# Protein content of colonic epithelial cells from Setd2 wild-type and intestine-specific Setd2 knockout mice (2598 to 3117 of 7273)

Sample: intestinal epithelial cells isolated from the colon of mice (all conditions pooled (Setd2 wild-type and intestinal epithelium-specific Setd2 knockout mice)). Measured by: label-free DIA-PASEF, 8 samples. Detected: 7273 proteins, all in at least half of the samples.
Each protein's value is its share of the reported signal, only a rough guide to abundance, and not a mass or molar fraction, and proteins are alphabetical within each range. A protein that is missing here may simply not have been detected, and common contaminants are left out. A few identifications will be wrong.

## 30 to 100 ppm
- Aaas
- Abcb10
- Abhd12
- Ablim1
- Acaa1b
- Acad12
- Acnat1
- Acp2
- Acsl4
- Actr1b
- Ak4
- Akap8
- Aldh7a1
- Alg11
- Alg2
- Anks4b
- Ano10
- Anp32e
- Aoc3
- Ap2s1
- Ap3b1
- Ap3m1
- Ap3s1
- App
- Appl1
- Appl2
- Arfgap1
- Arfgap2
- Arfip2
- Arih1
- Arsa
- Atp2c2
- Atp6v0a2
- Atp6v1d
- Atp6v1f
- Atp6v1h
- Atxn2
- Atxn2l
- B4galt4
- Bag1
- Bag6
- Basp1
- Baz2a
- Bcas2
- Blvra
- Blvrb
- Bnip1
- Bnip5
- Bop1
- Brd4
- Brix1
- Brk1
- C2cd2l
- C3
- Ca9
- Cab39
- Cab39l
- Capn13
- Cars1
- Cask
- Cav1
- Cbll1
- Cbr2
- Cbs
- Ccdc134
- Ccdc51
- Ccnl2
- Ccz1
- Cd2bp2
- Cdc40
- Cdc42bpb
- Cdk13
- Cdkn2aip
- Cdv3
- Cers2
- Cers4
- Cherp
- Chid1
- Chmp2b
- Chmp4c
- Cib1
- Clcc1
- Clic4
- Clip2
- Clpb
- Clptm1l
- Cmbl
- Cmpk2
- Cmtm4
- Cmtr1
- Coa7
- Cog1
- Cog3
- Cops2
- Cops3
- Cops8
- Cox16
- Cpne2
- Cpsf3
- Cpsf4
- Creb1
- Csad
- Csnk1d
- Csrp2
- Ctbp1
- Ctcf
- Ctnnbl1
- Ctps2
- Cybc1
- Cyp2c68
- Cyp4b1
- Cyp4f16
- Dapk2
- Dctn4
- Dcun1d1
- Ddi2
- Ddx18
- Ddx27
- Ddx28
- Ddx42
- Dennd4c
- Deptor
- Dera
- Dhodh
- Dhrs9
- Dmap1
- Dnajb12
- Dnajc2
- Dnajc7
- Dnm3
- Dock7
- Dpagt1
- Dpf2
- Dram2
- Duoxa2
- Edc4
- Eif1
- Eif1a
- Eif2b3
- Eif3j1/Eif3j2
- Elf3
- Elovl1
- Emc10
- Emc3
- Emg1
- Enpp5
- Eny2
- Ephx2
- Erbb2
- Ergic3
- Erlec1
- Exoc4
- Exosc9
- Faah
- Fads2
- Fam98a
- Fam98c
- Fcsk
- Fermt1
- Fermt2
- Fhip1b
- Flnc
- Flot2
- Fmc1
- Fundc2
- Fuom
- Fut4
- Fxr1
- Fyttd1
- G6pc3
- Gaa
- Gal3st2
- Galk2
- Galt
- Gatad2b
- Gcc2
- Gcg
- Gclc
- Gimap4
- Gnl3
- Golga7
- Golim4
- Gprc5a
- Gprin3
- Gpx3
- Gramd2b
- Grk6
- Grsf1
- Grwd1
- Gsdme
- Gsk3b
- Gstm5
- Gstt1
- Gstz1
- Gtf3c2
- Gtpbp1
- Guf1
- Gvin1
- H2-T23
- Hars1
- Hdac2
- Hddc2
- Hip1r
- Hkdc1
- Hmga1
- Hoga1
- Hp
- Hpdl
- Hras
- Hscb
- Iah1
- Ifi35
- Ifih1
- Igf2bp2
- Ighv6-3
- Igkv14-111
- Igkv17-127
- Igkv4-57
- Igkv6-15
- Iglc1
- IntS13
- Isca2
- Iscu
- Itgb6
- Iws1
- Kdsr
- Keap1
- Kif13a
- Kif1c
- Klf5
- Krtcap3
- L2hgdh
- Lactb
- Larp1
- Larp4
- Larp7
- Las1l
- Lemd2
- Lias
- Lipa
- Lmf2
- Lnpk
- Lonp2
- Lrp1
- Lrp10
- Lrpap1
- Lsm12
- Ly6c1
- Ly6m
- Ly75
- Lyrm4
- Macf1
- Mad2l1
- Magi3
- Maip1
- Man1a1
- Man2b2
- Manba
- Map2k4
- Marchf5
- Mcat
- Mcm4
- Mcpt2
- Mettl1
- Mfap1a/Mfap1b
- Mfn1
- Mfsd4a
- Mipep
- Mlycd
- Mmaa
- Mob1b/Mob1a
- Mon2
- Mpp1
- Mrpl35
- Mrpl54
- Mrps12
- Mrrf
- Mrto4
- Msh6
- Mtap
- Mtif2
- Mtif3
- Mul1
- Myadm
- Myg1
- Myo19
- Myo1e
- Myof
- Naip1
- Nampt
- Napg
- Naprt
- Nbas
- Nck2
- Ndufaf1
- Ndufaf4
- Ndufaf7
- Nedd4
- Ngp
- Nlrx1
- Noc2l
- Nrdc
- Nub1
- Nup107
- Nup133
- Nup160
- Nup43
- Nup54
- Nup88
- Nxf1
- Odr4
- Osbp
- Ostf1
- Otud6b
- Paip1
- Pak4
- Paqr4
- Parl
- Parva
- Pawr
- Pcdh1
- Pdcd11
- Pdcd5
- Pdk2
- Pdlim2
- Pdlim3
- Pds5b
- Pecr
- Pes1
- Pfas
- Pgap1
- Phf11
- Pigu
- Pik3c2a
- Pip4p1
- Pithd1
- Pitpnb
- Pla2g4a
- Plaa
- Plaat3
- Plch1
- Pm20d1
- Pnkp
- Pnp2
- Polb
- Ppig
- Ppm1g
- Ppp1r10
- Ppp1r13b
- Ppp1r7
- Ppp2r5c
- Ppp6r1
- Pptc7
- Pqbp1
- Praf2
- Prcp
- Prkab1
- Prkag1
- Prkar1a
- Prkra
- Prpf31
- Prpf38a
- Prps1
- Prrc2a
- Prrc2c
- Psat1
- Psmb9
- Psmd9
- Psme3
- Ptgr2
- Ptprk
- Pym1
- Rab11fip1
- Rab3gap2
- Rab5b
- Rab9a
- Rac2
- Rad23a
- Rad50
- Rap1gds1
- Rcor1
- Rdh13
- Rdh16
- Reep6
- Rfc3
- Ripk3
- Rnaset2a/Rnaset2b
- Rnf186
- Rnf213
- Rock2
- Rpf2
- Rpia
- RtcA
- Rtn4ip1
- Rusf1
- Sart1
- Sccpdh
- Scfd2
- Scly
- Scyl1
- Sec24b
- Senp7
- Serpina3k
- Serpina3n
- Sft2d2
- Sft2d3
- Sh2d4a
- Sh3glb1
- Siae
- Sirt5
- Skic8
- Slc12a9
- Slc35g1
- Slc4a2
- Slc4a7
- Slc7a5
- Slc9a2
- Slk
- Slmap
- Smpd4
- Snx6
- Spag9
- Sppl2a
- Srp72
- Srsf9
- Ssrp1
- St6galnac2
- Stam
- Stk24
- Strn3
- Stx17
- Stx8
- Sult1c2
- Supt4h1a/Supt4h1b
- Supt5h
- Supt6h
- Sycn
- Sytl2
- Taf5l
- Taok3
- Tap1
- Tapbpl
- Tars2
- Tbcb
- Tbl1xr1
- Tep1
- Thap4
- Tia1
- Timmdc1
- Tmem126a
- Tmem160
- Tmem236
- Tmem238
- Tmem30a
- Tmem41b
- Tmem59
- Tmem70
- Tmem87b
- Tmem9b
- Tnfrsf11a
- Tnks1bp1
- Tomm34
- Tomm7
- Top2a
- Tor3a
- Tp53bp1
- Tpp2
- Tprn
- Tram1
- Trappc9
- Triap1
- Trim25
- Trim31
- Trim56
- Triobp
- Trip11
- Trmt10c
- Trmu
- Tsg101
- Tsn
- Ttc39a
- Txnrd2
- Tyms
- Uaca
- Ube2c
- Ube3c
- Ubfd1
- Ubxn1
- Ubxn4
- Ufc1
- Umps
- Uqcc2
- Uqcc3
- Usp3
- Utp18
- Utp4
- Vbp1
- Vps11
- Vps13a
- Vps37c
- Vps53
- Vrk1
- Vti1b
- Wars2
- Wdr26
- Wdr36
- Wdr43
- Wdr5
- Wdr82
- Wtap
- Xpnpep1
- Xpo7
- Ylpm1
- Ythdf3
- Zbtb7b
- Zc3hav1
- Zcchc8
- Znf326
- Znf512
- Zyg11b